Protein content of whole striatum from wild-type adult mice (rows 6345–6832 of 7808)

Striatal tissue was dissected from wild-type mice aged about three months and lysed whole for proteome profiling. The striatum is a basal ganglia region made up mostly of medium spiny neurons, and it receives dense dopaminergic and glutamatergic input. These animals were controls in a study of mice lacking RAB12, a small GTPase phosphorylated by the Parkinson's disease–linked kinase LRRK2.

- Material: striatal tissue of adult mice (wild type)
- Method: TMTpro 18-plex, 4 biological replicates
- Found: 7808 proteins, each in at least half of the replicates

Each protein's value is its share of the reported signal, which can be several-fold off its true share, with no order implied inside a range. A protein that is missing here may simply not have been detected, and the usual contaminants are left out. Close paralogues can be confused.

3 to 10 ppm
gene	accession	description
1700025G04Rik	A0A0A0MQF7	RIKEN cDNA 1700025G04 gene
8030462N17Rik	Q0VAW6	RIKEN cDNA 8030462N17 gene
Abcg4	Q91WA9	ATP-binding cassette subfamily G member 4
Abhd13	Q80UX8	Protein ABHD13
Acad10	Q8K370	Acyl-CoA dehydrogenase family member 10
Actr8	Q8R2S9	Actin-related protein 8
Adprm	Q99KS6	Manganese-dependent ADP-ribose/CDP-alcohol diphosphatase
Aifm2	Q8BUE4	Ferroptosis suppressor protein 1
Akap11	E9Q777	A kinase (PRKA) anchor protein 11
Alg13	Q9D8C3	UDP-N-acetylglucosamine transferase subunit ALG13
Alg9	Q8VDI9	Alpha-1,2-mannosyltransferase ALG9
Ankdd1a	A0A1L1ST07	Ankyrin repeat and death domain-containing 1A
Ankk1	Q8BZ25	Ankyrin repeat and protein kinase domain-containing protein 1
Ankrd27	Q3UMR0	Ankyrin repeat domain-containing protein 27
Ano4	Q8C5H1	Anoctamin-4
Anpep	P97449	Aminopeptidase N
Aox1	O54754	Aldehyde oxidase 1
Ap4e1	Q80V94	AP-4 complex subunit epsilon-1
Appbp2	Q9DAX9	Amyloid protein-binding protein 2
Aqp1	Q02013	Aquaporin-1
Arg1	Q61176	Arginase-1
Arhgap20	Q6IFT4	Rho GTPase-activating protein 20
Arhgap27	A2AB59	Rho GTPase-activating protein 27
Arhgef10l	A2AWP8	Rho guanine nucleotide exchange factor 10-like protein
Arhgef26	D3YYY8	Rho guanine nucleotide exchange factor (GEF) 26
Arhgef28	P97433	Rho guanine nucleotide exchange factor 28
Arhgef40	Q3UPH7	Rho guanine nucleotide exchange factor 40
Asah2	Q9JHE3	Neutral ceramidase
Ash2l	Q91X20	Set1/Ash2 histone methyltransferase complex subunit ASH2
Atg4b	Q8BGE6	Cysteine protease ATG4B
Atxn1	P54254	Ataxin-1
B2m	P01887	Beta-2-microglobulin
B3galt6	Q91Z92	Beta-1,3-galactosyltransferase 6
B3glct	Q8BHT6	Beta-1,3-glucosyltransferase
Baalc	Q8VHV1	Brain and acute leukemia cytoplasmic protein
Bak1	O08734	Bcl-2 homologous antagonist/killer
Bax	Q07813	Apoptosis regulator BAX
Baz1b	Q9Z277	Tyrosine-protein kinase BAZ1B
Bbs1	Q3V3N7	BBSome complex member BBS1
Bbs4	Q8C1Z7	BBSome complex member BBS4
Bcam	Q9R069	Basal cell adhesion molecule
Bche	Q03311	Cholinesterase
Btaf1	E9QAE3	B-TFIID TATA-box-binding protein-associated factor 1
Btbd2	E9PUS2	BTB (POZ) domain-containing 2
C2cd2	E9Q3C1	C2 domain-containing protein 2
Ca7	Q9ERQ8	Carbonic anhydrase 7
Carns1	Q6ZPS2	Carnosine synthase 1
Casc3	Q8K3W3	Protein CASC3
Ccdc134	Q8C7V8	Coiled-coil domain-containing protein 134
Ccdc148	Q6P5U8	Coiled-coil domain-containing protein 148
Ccdc186	Q8C9S4	Coiled-coil domain-containing protein 186
Ccdc85b	Q6PDY0	Coiled-coil domain-containing protein 85B
Ccnt1	Q9QWV9	Cyclin-T1
Cdh18	E9Q9Q6	Cadherin 18
Cdh19	E9Q3A7	Cadherin 19, type 2
Cdh24	Q6PFX6	Cadherin-24
Cdk13	Q69ZA1	Cyclin-dependent kinase 13
Cers4	Q9D6J1	Ceramide synthase 4
Cetn3	O35648	Centrin-3
Champ1	Q8K327	Chromosome alignment-maintaining phosphoprotein 1
Chchd2	Q9D1L0	Coiled-coil-helix-coiled-coil-helix domain-containing protein 2
Chpf2	Q3UU43	Hexosyltransferase
Chpt1	Q8C025	Cholinephosphotransferase 1
Chrna4	O70174	Neuronal acetylcholine receptor subunit alpha-4
Cibar1	Q8BP22	CBY1-interacting BAR domain-containing protein 1
Cic	Q924A2	Protein capicua homolog
Clic6	Q8BHB9	Chloride intracellular channel protein 6
Cluap1	Q8R3P7	Clusterin-associated protein 1
Cmtm3	Q99LJ5	CKLF-like MARVEL transmembrane domain-containing protein 3
Cnot11	Q9CWN7	CCR4-NOT transcription complex subunit 11
Cnpy4	Q8BQ47	Protein canopy homolog 4
Cntn5	P68500	Contactin-5
Cog3	Q8CI04	Conserved oligomeric Golgi complex subunit 3
Commd9	Q8K2Q0	COMM domain-containing protein 9
CREB	Q61442	C-AMP-responsive-element binding protein omega
Csmd2	V9GX34	CUB and Sushi multiple domains 2
Cstf1	Q99LC2	Cleavage stimulation factor subunit 1
Custos	Q3UY34	Protein CUSTOS
Cwc27	Q3TKY6	Spliceosome-associated protein CWC27 homolog
Cx3cl1	O35188	Fractalkine
Cyp2d10	P24456	Cytochrome P450 2D10
Ddrgk1	Q80WW9	DDRGK domain-containing protein 1
Ddx18	Q8K363	ATP-dependent RNA helicase DDX18
Def8	Q99J78	Differentially expressed in FDCP 8
Derl1	Q99J56	Derlin-1
Dhrs11	Q3U0B3	Dehydrogenase/reductase SDR family member 11
Dhx32	Q8BZS9	Putative pre-mRNA-splicing factor ATP-dependent RNA helicase DHX32
Dnah1	E9Q8T7	Dynein axonemal heavy chain 1
Dnajc15	Q78YY6	DnaJ homolog subfamily C member 15
Dnajc18	Q9CZJ9	DnaJ homolog subfamily C member 18
Dnajc24	Q91ZF0	DnaJ homolog subfamily C member 24
Dnlz	Q9D113	DNL-type zinc finger protein
Dok4	Q99KE3	Docking protein 4
Dpagt1	P42867	UDP-N-acetylglucosamine--dolichyl-phosphate N-acetylglucosaminephosphotransferase
Dpy19l1	A6X919	Protein C-mannosyl-transferase DPY19L1
Dstyk	Q6XUX1	Dual serine/threonine and tyrosine protein kinase
Dusp12	Q9D0T2	Dual specificity protein phosphatase 12
Dvl2	Q60838	Segment polarity protein dishevelled homolog DVL-2
Ears2	Q9CXJ1	Nondiscriminating glutamyl-tRNA synthetase EARS2, mitochondrial
Ece2	B2RQR8	Endothelin-converting enzyme 2
Eepd1	Q3TGW2	Endonuclease/exonuclease/phosphatase family domain-containing protein 1
Ehhadh	Q9DBM2	Peroxisomal bifunctional enzyme
Eif2d	Q61211	Eukaryotic translation initiation factor 2D
Eif4e2	Q8BMB3	Eukaryotic translation initiation factor 4E type 2
Eif4enif1	Q9EST3	Eukaryotic translation initiation factor 4E transporter
Elp5	Q99L85	Elongator complex protein 5
Entpd4	Q9DBT4	Ectonucleoside triphosphate diphosphohydrolase 4
Entpd6	Q3U0P5	Ectonucleoside triphosphate diphosphohydrolase 6
Ephx4	Q6IE26	Epoxide hydrolase 4
Eral1	Q9CZU4	GTPase Era, mitochondrial
Erbb2	P70424	Receptor tyrosine-protein kinase erbB-2
Eva1a	Q91WM6	Protein eva-1 homolog A
Exosc2	Q8VBV3	Exosome complex component RRP4
Exosc7	Q9D0M0	Exosome complex exonuclease RRP42
Fam117b	Q3U3E2	Protein FAM117B
Fam76a	Q922G2	Protein FAM76A
Fam81a	Q3UXZ6	Protein FAM81A
Fam98c	E9PYD1	Family with sequence similarity 98, member C
Far1	Q922J9	Fatty acyl-CoA reductase 1
Fars2	Q99M01	Phenylalanine--tRNA ligase, mitochondrial
Fbln5	Q9WVH9	Fibulin-5
Fbxo45	Q8K3B1	F-box/SPRY domain-containing protein 1
Fgf13	P70377	Fibroblast growth factor 13
Fggy	A2AJL3	FGGY carbohydrate kinase domain-containing protein
Flrt1	Q6RKD8	Leucine-rich repeat transmembrane protein FLRT1
Flrt2	Q8BLU0	Leucine-rich repeat transmembrane protein FLRT2
Fmo1	P50285	Flavin-containing monooxygenase 1
Fn1	B7ZNJ1	Fibronectin
Foxg1	Q60987	Forkhead box protein G1
Frmd3	Q8BHD4	FERM domain-containing protein 3
Frmd5	Q6P5H6	FERM domain-containing protein 5
Frmpd3	A0A3G0YW97	Frmpd3
Frs3	Q91WJ0	Fibroblast growth factor receptor substrate 3
Fundc1	Q9DB70	FUN14 domain-containing protein 1
Gabrg1	Q9R0Y8	Gamma-aminobutyric acid receptor subunit gamma-1
Gamt	O35969	Guanidinoacetate N-methyltransferase
Gas2	P11862	Growth arrest-specific protein 2
Gas2l1	Q8JZP9	GAS2-like protein 1
Gbp10	Q29RG2	Guanylate-binding protein 10
Gdf11	Q9Z1W4	Growth/differentiation factor 11
Ghdc	Q99J23	GH3 domain-containing protein
Gkap1	Q9JMB0	G kinase-anchoring protein 1
Glipr2	Q9CYL5	Golgi-associated plant pathogenesis-related protein 1
Gng11	P61953	Guanine nucleotide-binding protein G(I)/G(S)/G(O) subunit gamma-11
Gngt1	Q61012	Guanine nucleotide-binding protein G(T) subunit gamma-T1
Gnptg	Q6S5C2	N-acetylglucosamine-1-phosphotransferase subunit gamma
Gorab	Q8BRM2	RAB6-interacting golgin
Gpam	Q61586	Glycerol-3-phosphate acyltransferase 1, mitochondrial
Gpr101	Q80T62	Probable G-protein coupled receptor 101
Gpr155	A2AWR3	Lysosomal cholesterol signaling protein
Gpr17	Q6NS65	Uracil nucleotide/cysteinyl leukotriene receptor
Grwd1	Q810D6	Glutamate-rich WD repeat-containing protein 1
Gsg1l	D3Z7H4	Germ cell-specific gene 1-like protein
Gstt3	Q99L20	Glutathione S-transferase theta-3
Gtf2f1	Q3THK3	General transcription factor IIF subunit 1
Gtf3c1	Q8K284	General transcription factor 3C polypeptide 1
Gtpbp10	Q8K013	GTP-binding protein 10
Gtpbp4	Q99ME9	GTP-binding protein 4
Hapln3	Q80WM5	Hyaluronan and proteoglycan link protein 3
Hdac3	O88895	Histone deacetylase 3
Hebp2	Q9WU63	Heme-binding protein 2
Hemk2	Q6SKR2	Methyltransferase HEMK2
Hif1an	Q8BLR9	Hypoxia-inducible factor 1-alpha inhibitor
Hp	Q61646	Haptoglobin
Hsbp1	Q9CQZ1	Heat shock factor-binding protein 1
Ift140	E9PY46	Intraflagellar transport protein 140 homolog
Ift25	Q9D6H2	Intraflagellar transport protein 25 homolog
Ift56	Q8BS45	Intraflagellar transport protein 56
Ift88	Q61371	Intraflagellar transport protein 88 homolog
Igf2bp3	Q64369	Y-box binding protein
Ighm	P01872	Immunoglobulin heavy constant mu
Il6st	Q00560	Interleukin-6 receptor subunit beta
Inpp5d	Q9ES52	Phosphatidylinositol 3,4,5-trisphosphate 5-phosphatase 1
Ints3	Q7TPD0	Integrator complex subunit 3
Itgb3	O54890	Integrin beta-3
Itih1	Q61702	Inter-alpha-trypsin inhibitor heavy chain H1
Jmjd6	Q9ERI5	Bifunctional arginine demethylase and lysyl-hydroxylase JMJD6
Kank3	Q9Z1P7	KN motif and ankyrin repeat domain-containing protein 3
Kat8	Q9D1P2	Histone acetyltransferase KAT8
Kcnh7	Q9ER47	Voltage-gated inwardly rectifying potassium channel KCNH7
Kcnip3	Q9QXT8	Calsenilin
Kcnj3	P63250	G protein-activated inward rectifier potassium channel 1
Kcns2	O35174	Delayed-rectifier potassium channel regulatory subunit KCNS2
Kctd2	A2A9V9	BTB/POZ domain-containing protein KCTD2
Kctd21	Q3URF8	BTB/POZ domain-containing protein KCTD21
Kdm1a	Q6ZQ88	Lysine-specific histone demethylase 1A
Klhl11	Q8CE33	Kelch-like protein 11
Klhl13	Q80TF4	Kelch-like protein 13
Klhl29	Q80T74	Kelch-like protein 29
Klhl9	Q6ZPT1	Kelch-like protein 9
Kmt2c	Q8BRH4	Histone-lysine N-methyltransferase 2C
Lamb3	Q61087	Laminin subunit beta-3
Larp4	Q8BWW4	La-related protein 4
Las1l	A2BE28	Ribosomal biogenesis protein LAS1L
Ldhd	Q7TNG8	Probable D-lactate dehydrogenase, mitochondrial
Lgals9	O08573	Galectin-9
Lgi4	Q8K1S1	Leucine-rich repeat LGI family member 4
Lig3	P97386	DNA ligase 3
Limk2	O54785	LIM domain kinase 2
Lipt2	Q9D009	Octanoyl-[acyl-carrier-protein]:protein N-octanoyltransferase LIPT2, mitochondrial
Lmbr1	Q9JIT0	Limb region 1 protein
Lrfn4	Q80XU8	Leucine-rich repeat and fibronectin type-III domain-containing protein 4
Lrrn3	Q8CBC6	Leucine-rich repeat neuronal protein 3
Lsm11	Q8BUV6	U7 snRNA-associated Sm-like protein LSm11
Lurap1	Q9D6I9	Leucine rich adaptor protein 1
Man1a	A0A1W2P788	alpha-1,2-Mannosidase
Mapkap1	Q8BKH7	Target of rapamycin complex 2 subunit MAPKAP1
Marchf6	Q6ZQ89	E3 ubiquitin-protein ligase MARCHF6
Mblac1	Q8BWY4	Metallo-beta-lactamase domain-containing protein 1
Megf10	Q6DIB5	Multiple epidermal growth factor-like domains protein 10
Mettl14	Q3UIK4	N(6)-adenosine-methyltransferase non-catalytic subunit METTL14
Mettl3	Q8C3P7	N(6)-adenosine-methyltransferase catalytic subunit METTL3
Mfsd10	Q9D2V8	Major facilitator superfamily domain-containing protein 10
Mfsd8	Q8BH31	Major facilitator superfamily domain-containing protein 8
Mgat5	Q8R4G6	Alpha-1,6-mannosylglycoprotein 6-beta-N-acetylglucosaminyltransferase A
Mindy3	Q9CV28	Ubiquitin carboxyl-terminal hydrolase MINDY-3
Mob1a	Q921Y0	MOB kinase activator 1A
Mon1a	Q6PDG8	Vacuolar fusion protein MON1 homolog A
Mon1b	Q8BMQ8	Vacuolar fusion protein MON1 homolog B
Morn4	Q6PGF2	MORN repeat-containing protein 4
Moxd1	Q9CXI3	DBH-like monooxygenase protein 1
Mrm3	Q5ND52	rRNA methyltransferase 3, mitochondrial
Mrpl43	Q99N89	Large ribosomal subunit protein mL43
Mrpl50	Q8VDT9	Large ribosomal subunit protein mL50
Mrpl53	Q9D1H8	Large ribosomal subunit protein mL53
Mrps14	Q9CR88	Small ribosomal subunit protein uS14m
Mrps21	P58059	Small ribosomal subunit protein bS21m
Mrto4	Q9D0I8	mRNA turnover protein 4 homolog
Mthfsd	D3Z4L1	Methenyltetrahydrofolate synthase domain-containing protein
Mtif3	Q9CZD5	Translation initiation factor IF-3, mitochondrial
Mtrf1l	Q8BJU9	Peptide chain release factor 1-like, mitochondrial
Mxra7	Q9CZH7	Matrix-remodeling-associated protein 7
Myo1e	E9Q634	Unconventional myosin-Ie
N4bp3	Q8C7U1	NEDD4-binding protein 3
Naglu	O54752	Naglu
Nat10	Q8K224	RNA cytidine acetyltransferase
Nat14	Q8BVG8	Probable N-acetyltransferase 14
Nav2	E9Q842	Neuron navigator 2
Ncor1	Q60974	Nuclear receptor corepressor 1
Ncor2	Q9WU42	Nuclear receptor corepressor 2
Ndor1	A2AI05	NADPH-dependent diflavin oxidoreductase 1
Nectin3	Q9JLB9	Nectin-3
Nek4	Q9Z1J2	Serine/threonine-protein kinase Nek4
Nek6	Q9ES70	Serine/threonine-protein kinase Nek6
Nfat5	Q9WV30	Nuclear factor of activated T-cells 5
Nfkb1	P25799	Nuclear factor NF-kappa-B p105 subunit
Nfx1	B1AY10	Transcriptional repressor NF-X1
Nfxl1	E9Q8I7	Nuclear transcription factor, X-box-binding-like 1
Nhsl1	Q8CAF4	NHS-like protein 1
Nicn1	Q9CQM0	Nicolin-1
Nmd3	Q99L48	60S ribosomal export protein NMD3
Nos1ap	Q9D3A8	Carboxyl-terminal PDZ ligand of neuronal nitric oxide synthase protein
Npdc1	Q64322	Neural proliferation differentiation and control protein 1
Nr2c2	P49117	Nuclear receptor subfamily 2 group C member 2
Nudt13	Q8JZU0	NAD(P)H pyrophosphatase NUDT13, mitochondrial
Nuf2	Q99P69	Kinetochore protein Nuf2
Nup35	Q8R4R6	Nucleoporin NUP35
Nup37	Q9CWU9	Nucleoporin Nup37
Nxt1	Q9QZV9	NTF2-related export protein 1
Oprl1	P35377	Nociceptin receptor
P10404	P10404	MLV-related proviral Env polyprotein
P2ry1	P49650	P2Y purinoceptor 1
Pak1ip1	Q9DCE5	p21-activated protein kinase-interacting protein 1
Pald1	P70261	Paladin
Palm3	A2TJV2	Paralemmin-3
Patl1	Q3TC46	Protein PAT1 homolog 1
Paxbp1	P58501	PAX3- and PAX7-binding protein 1
Pbrm1	Q8BSQ9	Protein polybromo-1
Pcdh8	Q7TSK3	Protocadherin-8
Pcdhb14	Q6PB90	Protocadherin beta-14
Pcdhga1	Q91XZ0	Protocadherin gamma A1
Pcdhga10	Q91XY9	Protocadherin gamma A10
Pcdhga11	Q91XY8	Protocadherin gamma A11
Pcdhga3	Q91XY5	Protocadherin gamma A3
Pcdhga9	Q91XX9	Protocadherin gamma A9
Pcdhgb6	Q91XX4	Protocadherin gamma B6
Pcdhgc3	Q91XX1	Protocadherin gamma C3
Pcif1	P59114	mRNA (2'-O-methyladenosine-N(6)-)-methyltransferase
Pcnt	P48725	Pericentrin
Pcnx1	Q9QYC1	Pecanex-like protein 1
Pde7a	P70453	High affinity 3',5'-cyclic-AMP phosphodiesterase 7A
Pde9a	O70628	High affinity cGMP-specific 3',5'-cyclic phosphodiesterase 9A
Pdlim4	P70271	PDZ and LIM domain protein 4
Pdzd2	E9Q1M1	PDZ domain-containing 2
Pecr	Q99MZ7	Peroxisomal trans-2-enoyl-CoA reductase
Peli1	Q8C669	E3 ubiquitin-protein ligase pellino homolog 1
Pes1	Q9EQ61	Pescadillo homolog
Pex10	B1AUE5	Peroxisome biogenesis factor 10
Pex16	Q91XC9	Peroxisomal membrane protein PEX16
Pgghg	Q8BP56	Protein-glucosylgalactosylhydroxylysine glucosidase
Phf6	Q9D4J7	PHD finger protein 6
Phip	Q8VDD9	PH-interacting protein
Pih1d1	Q9CQJ2	PIH1 domain-containing protein 1
Pkn3	Q8K045	Serine/threonine-protein kinase N3
Pkp2	Q9CQ73	Plakophilin-2
Pla2g6	P97819	85/88 kDa calcium-independent phospholipase A2
Plat	P11214	Tissue-type plasminogen activator
Plekhf2	Q91WB4	Pleckstrin homology domain-containing family F member 2
Plekhg3	Q4VAC9	Pleckstrin homology domain-containing family G member 3
Plekhh1	Q80TI1	Pleckstrin homology domain-containing family H member 1
Plg	P20918	Plasminogen
Plpp7	Q91WB2	Inactive phospholipid phosphatase 7
Plppr5	Q8BJ52	Phospholipid phosphatase-related protein type 5
Pnkp	Q9JLV6	Bifunctional polynucleotide phosphatase/kinase
Pogz	Q8BZH4	Pogo transposable element with ZNF domain
Pold1	P52431	DNA polymerase delta catalytic subunit
Polr1a	O35134	DNA-directed RNA polymerase I subunit RPA1
Pou3f2	P31360	POU domain, class 3, transcription factor 2
Ppm1k	Q8BXN7	Protein phosphatase Mn(2+)-dependent 1K
Ppp1r18	Q8BQ30	Phostensin
Ppp1r3g	Q9CW07	Protein phosphatase 1 regulatory subunit 3G
Pqbp1	Q91VJ5	Polyglutamine-binding protein 1
Prcp	Q7TMR0	Lysosomal Pro-X carboxypeptidase
Prmt7	Q922X9	Protein arginine N-methyltransferase 7
Prorsd1	Q9D820	Prolyl-tRNA synthetase associated domain-containing protein 1
Prpf39	Q8K2Z2	Pre-mRNA-processing factor 39
Ptcd1	Q8C2E4	Pentatricopeptide repeat-containing protein 1, mitochondrial
Ptgr1	Q91YR9	Prostaglandin reductase 1
Pusl1	A2ADA5	tRNA pseudouridine synthase-like 1
Q3U143	Q3U143	Uncharacterized protein
Q6YIY0	Q6YIY0	Gag protein
Q8CDN1	Q8CDN1	Uncharacterized protein C3orf20 homolog
Qpct	Q9CYK2	Glutaminyl-peptide cyclotransferase
Qsox1	Q8BND5	Sulfhydryl oxidase 1
Qsox2	Q3TMX7	Sulfhydryl oxidase 2
R3hcc1	Q8BSI6	R3H and coiled-coil domain-containing protein 1
R3hdm1	E9Q9Q2	R3H domain-containing 1
Rab32	Q9CZE3	Ras-related protein Rab-32
Radil	Q69Z89	Ras-associating and dilute domain-containing protein
Rai1	Q61818	Retinoic acid-induced protein 1
Ralgps1	A2AR50	Ras-specific guanine nucleotide-releasing factor RalGPS1
Rassf8	Q8CJ96	Ras association domain-containing protein 8
Raver1	Q9CW46	Ribonucleoprotein PTB-binding 1
Rbm42	Q91V81	RNA-binding protein 42
Rcsd1	Q3UZA1	CapZ-interacting protein
Ret	P35546	Proto-oncogene tyrosine-protein kinase receptor Ret
Retreg1	Q8VE91	Reticulophagy regulator 1
Rffl	Q6ZQM0	E3 ubiquitin-protein ligase rififylin
Rhbdl3	P58873	Rhomboid-related protein 3
Rhof	Q8BYP3	Rho-related GTP-binding protein RhoF
Rnd2	Q9QYM5	Rho-related GTP-binding protein RhoN
Rnf170	Q8CBG9	E3 ubiquitin-protein ligase RNF170
Rnf181	Q9CY62	E3 ubiquitin-protein ligase RNF181
Rpe	Q8VEE0	Ribulose-phosphate 3-epimerase
Rprd2	Q6NXI6	Regulation of nuclear pre-mRNA domain-containing protein 2
Rrm2b	Q6PEE3	Ribonucleoside-diphosphate reductase subunit M2 B
Rspry1	Q8BVR6	RING finger and SPRY domain-containing protein 1
Rundc1	Q0VDN7	RUN domain-containing protein 1
Saal1	Q9D2C2	Protein SAAL1
Samd4b	Q80XS6	Protein Smaug homolog 2
Scaf4	Q7TSH6	SR-related and CTD-associated factor 4
Scrn2	Q8VCA8	Secernin-2
Sdf2l1	Q9ESP1	Stromal cell-derived factor 2-like protein 1
Selenof	Q9ERR7	Selenoprotein F
Sema4c	Q64151	Semaphorin-4C
Sema4g	Q9WUH7	Semaphorin-4G
Sema6d	Q76KF0	Semaphorin-6D
Serpina3c	P29621	Serine protease inhibitor A3C
Serpina3k	Serpina3k_D320N	
Serpina3n	Q91WP6	Serine protease inhibitor A3N
Serpinb9	O08797	Leukocyte elastase inhibitor
Sesn3	Q9CYP7	Sestrin-3
Sh3bp5l	Q99LH9	SH3 domain-binding protein 5-like
Sh3pxd2b	A2AAY5	SH3 and PX domain-containing protein 2B
Sh3rf3	Q8C120	E3 ubiquitin-protein ligase SH3RF3
Shf	A2AQ87	SH2 domain-containing adapter protein F
Sil1	Q9EPK6	Nucleotide exchange factor SIL1
Slc22a3	Q9WTW5	Solute carrier family 22 member 3
Slc31a1	Q8K211	High affinity copper uptake protein 1
Slc35g2	D3YVE8	Solute carrier family 35 member G2
Slc38a9	Q8BGD6	Neutral amino acid transporter 9
Slc45a1	Q8BIV7	Proton-associated sugar transporter A
Slc4a2	P13808	Anion exchange protein 2
Slc9a5	B2RXE2	Sodium/hydrogen exchanger 5
Slc9a8	Q8R4D1	Sodium/hydrogen exchanger 8
Slit3	Q9WVB4	Slit homolog 3 protein
Slu7	Q8BHJ9	Pre-mRNA-splicing factor SLU7
Smarcd3	Q6P9Z1	SWI/SNF-related matrix-associated actin-dependent regulator of chromatin subfamily D member 3
Smndc1	Q8BGT7	Survival of motor neuron-related-splicing factor 30
Smpd2	O70572	Sphingomyelin phosphodiesterase 2
Snx10	Q9CWT3	Sorting nexin-10
Snx19	Q6P4T1	Sorting nexin-19
Snx29	Q9D3S3	Sorting nexin-29
Snx33	Q4VAA7	Sorting nexin-33
Sowahc	Q8C0J6	Ankyrin repeat domain-containing protein SOWAHC
Sp3	O70494	Transcription factor Sp3
Spred2	Q924S7	Sprouty-related, EVH1 domain-containing protein 2
Sptlc2	P97363	Serine palmitoyltransferase 2
Sqstm1	Q64337	Sequestosome-1
Srsf11	Q8C0Z3	RRM domain-containing protein
Srsf9	Q9D0B0	Serine/arginine-rich splicing factor 9
Ssh2	Q5SW75	Protein phosphatase Slingshot homolog 2
Ssh3	Q8K330	Protein phosphatase Slingshot homolog 3
Stard3	Q61542	StAR-related lipid transfer protein 3
Sugp1	Q8CH02	SURP and G-patch domain-containing protein 1
Supt6h	Q62383	Transcription elongation factor SPT6
Surf6	P70279	Surfeit locus protein 6
Synm	Q70IV5	Synemin
Syt10	Q9R0N4	Synaptotagmin-10
Syt13	Q9EQT6	Synaptotagmin-13
Syt9	Q9R0N9	Synaptotagmin-9
Tex10	Q3URQ0	Testis-expressed protein 10
Tfe3	Q3U1L5	BHLH domain-containing protein
Timm21	Q8CCM6	Mitochondrial import inner membrane translocase subunit Tim21
Tmco3	Q8BH01	Transmembrane and coiled-coil domain-containing protein 3
Tmem119	Q8R138	Transmembrane protein 119
Tmem120a	Q8C1E7	Transmembrane protein 120A
Tmem130	Q6NXM3	Transmembrane protein 130
Tmem169	Q8BG50	Transmembrane protein 169
Tmem179	Q8BHH9	Transmembrane protein 179
Tmem192	Q9CXT7	Transmembrane protein 192
Tmem198	Q8BG75	Transmembrane protein 198
Tmem259	Q8CIV2	Membralin
Tmem63a	Q91YT8	Mechanosensitive cation channel TMEM63A
Tnfaip3	Q60769	Tumor necrosis factor alpha-induced protein 3
Tnks	Q6PFX9	Poly [ADP-ribose] polymerase tankyrase-1
Top3b	Q9Z321	DNA topoisomerase 3-beta-1
Tor1aip2	Q8BYU6	Torsin-1A-interacting protein 2
Tpr	Tpr_I57L	
Trabd	Q99JY4	TraB domain-containing protein
Trafd1	Q3UDK1	TRAF-type zinc finger domain-containing protein 1
Trak2	Q6P9N8	Trafficking protein, kinesin-binding 2
Tram1l1	Q8QZR0	Translocating chain-associated membrane protein 1-like 1
Trim25	Q61510	E3 ubiquitin/ISG15 ligase TRIM25
Trim33	Q99PP7	E3 ubiquitin-protein ligase TRIM33
Trir	Q9D735	Telomerase RNA component interacting RNase
Tro	Q99PH7	Magphinin-beta 2
Trpc3	Q9QZC1	Short transient receptor potential channel 3
Trpm7	Q923J1	Transient receptor potential cation channel subfamily M member 7
Tspan15	F7BWT7	Tetraspanin-15
Ttc5	Q99LG4	Tetratricopeptide repeat protein 5
Ttc9c	Q810A3	Tetratricopeptide repeat protein 9C
Tut7	Q5BLK4	Terminal uridylyltransferase 7
Ubac2	Q8R1K1	Ubiquitin-associated domain-containing protein 2
Ube2r2	Q6ZWZ2	Ubiquitin-conjugating enzyme E2 R2
Unc5a	Q8K1S4	Netrin receptor UNC5A
Unc80	Q8BLN6	Protein unc-80 homolog
Upp1	P52624	Uridine phosphorylase 1
Usp29	Q9ES63	Ubiquitin carboxyl-terminal hydrolase 29
Usp34	Q6ZQ93	Ubiquitin carboxyl-terminal hydrolase 34
Vma22	Q8VE99	Vacuolar ATPase assembly protein VMA22
Vps26c	O35075	Vacuolar protein sorting-associated protein 26C
Wdfy1	E9Q4P1	WD repeat and FYVE domain-containing protein 1
Wdr24	Q8CFJ9	GATOR2 complex protein WDR24
Wdr6	Q99ME2	tRNA (34-2'-O)-methyltransferase regulator WDR6
Wipf1	Q8K1I7	WAS/WASL-interacting protein family member 1
Wls	Q6DID7	Protein wntless homolog
Xrcc4	Q924T3	DNA repair protein XRCC4
Yeats4	Q9CR11	YEATS domain-containing protein 4
Ypel5	P62700	Protein yippee-like 5
Yrdc	Q3U5F4	Threonylcarbamoyl-AMP synthase
Zc3h11a	Q6NZF1	Zinc finger CCCH domain-containing protein 11A
Zdhhc8	Q5Y5T5	Palmitoyltransferase ZDHHC8
Zfp704	A0A0A6YWL6	Zinc finger protein 704
Zfyve27	Q3TXX3	Protrudin
Zhx1	P70121	Zinc fingers and homeoboxes protein 1

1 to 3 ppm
gene_name	protein_id	protein
Acvr1	P37172	Activin receptor type-1
Atp23	Q9CWQ3	Mitochondrial inner membrane protease ATP23 homolog
Brdt	Q91Y44	Bromodomain testis-specific protein
Casd1	Q7TN73	N-acetylneuraminate (7)9-O-acetyltransferase
Cemip2	Q5FWI3	Cell surface hyaluronidase
Cfap20	Q8BTU1	Cilia- and flagella-associated protein 20
Colgalt1	Q8K297	Procollagen galactosyltransferase 1
Crebbp	P45481	Histone lysine acetyltransferase CREBBP
Crybg3	A0A338P6N4	Beta/gamma crystallin domain-containing protein 3
Dnajc28	Q8VCE1	DnaJ homolog subfamily C member 28
Fbxl18	E9PYR1	F-box and leucine-rich repeat protein 18
Gpr149	Q3UVY1	Probable G-protein coupled receptor 149
Lrch1	P62046	Leucine-rich repeat and calponin homology domain-containing protein 1
Mdga1	Q0PMG2	MAM domain-containing glycosylphosphatidylinositol anchor protein 1
Nmnat2	Q8BNJ3	Nicotinamide/nicotinic acid mononucleotide adenylyltransferase 2
Pcdhac2	Q91Y09	Protocadherin alpha C2
Pcmtd1	P59913	Protein-L-isoaspartate O-methyltransferase domain-containing protein 1
Pdlim7	Q3TJD7	PDZ and LIM domain protein 7
Plppr2	Q8VCY8	Phospholipid phosphatase-related protein type 2
Pofut1	Q91ZW2	GDP-fucose protein O-fucosyltransferase 1
Ptpdc1	Q6NZK8	Protein tyrosine phosphatase domain-containing protein 1
Ptprc	P06800	Receptor-type tyrosine-protein phosphatase C
Slc37a3	Q3TIT8	Sugar phosphate exchanger 3
Slitrk3	Q810B9	SLIT and NTRK-like protein 3
Stk11ip	Q3TAA7	Serine/threonine-protein kinase 11-interacting protein
Tesk1	O70146	Dual specificity testis-specific protein kinase 1
Tmem229a	B9EJI9	Transmembrane protein 229A
Tpcn1	Q9EQJ0	Two pore calcium channel protein 1
Unc119	Q9Z2R6	Protein unc-119 homolog A
Vangl1	Q80Z96	Vang-like protein 1
Wdcp	Q6NV72	WD repeat and coiled-coil-containing protein
Ybx3	Q9JKB3	Y-box-binding protein 3